**Arginase/agmatinase/formiminoglutamase (ZMO0432), Zymomonas mobilis**

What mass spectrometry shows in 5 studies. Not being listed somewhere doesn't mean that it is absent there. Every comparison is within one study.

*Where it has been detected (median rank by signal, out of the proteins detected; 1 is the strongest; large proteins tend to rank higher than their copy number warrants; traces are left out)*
cultured cells; #750 of 1500 (5 studies, 470 to 920)

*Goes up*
50% hydrolysate vs minimal medium — Zymomonas mobilis ZM4 cultures grown anaerobically — 1.7× (n=3)
100% hydrolysate vs minimal medium — Zymomonas mobilis ZM4 cultures grown anaerobically — 1.9× (n=3)
0.1 M isobutanol vs untreated minimal medium — Zymomonas mobilis ZM4 cultures grown anaerobically — 2.1× (n=4)
0.15 M isobutanol vs untreated minimal medium — Zymomonas mobilis ZM4 cultures grown anaerobically — 3.7× (n=4)